Title: Uncharacterized protein (STX16), Canis lupus

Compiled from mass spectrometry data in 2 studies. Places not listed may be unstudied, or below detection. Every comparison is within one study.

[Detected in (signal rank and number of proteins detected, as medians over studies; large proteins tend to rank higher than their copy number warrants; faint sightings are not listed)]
- endothelial colony-forming cells [rank 4700 of 7200 (1 study)]

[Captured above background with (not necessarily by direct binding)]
- claudin 10b pull-down vs GFP alone [anti-GFP pull-downs from MDCK-C7 cells expressing tagged human claudins or GFP]: quantified only in Claudin 10b (n=4)
- claudin 18.1 pull-down vs GFP alone [anti-GFP pull-downs from MDCK-C7 cells expressing tagged human claudins or GFP]: 3.4x (n=4)
- claudin 18.2 pull-down vs GFP alone [anti-GFP pull-downs from MDCK-C7 cells expressing tagged human claudins or GFP]: 3x (n=4)